== Pseudomonas putida High frequency lysogenization protein HflD homolog (hflD) ==

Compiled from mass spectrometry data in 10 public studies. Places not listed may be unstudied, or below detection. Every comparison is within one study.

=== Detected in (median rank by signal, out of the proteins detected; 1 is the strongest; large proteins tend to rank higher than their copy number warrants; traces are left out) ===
- cultured cells	rank 1200 of 2100 (8 studies, middle half 1100 to 1600)

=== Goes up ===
- Pseudomonas putida KT2440 strain HGL0496 cultured in M9 glucose medium; isoprenol vs no isoprenol: 1.6× (n=3)
- Pseudomonas putida KT2440 strain HGL0500 cultured in M9 glucose medium; isoprenol vs no isoprenol: 1.8× (n=3)
- Pseudomonas putida KT2440 engineered strain 2595; 48 h vs 8 h in deepwell plates: 2.2× (n=3)
- genome-reduced Pseudomonas putida KT2440 SEM1.4 cells grown on acetate minimal medium; gacA E197K and fabB L77P double mutant vs parental strain, both grown in 100 mM acetate: 2.4× (n=4)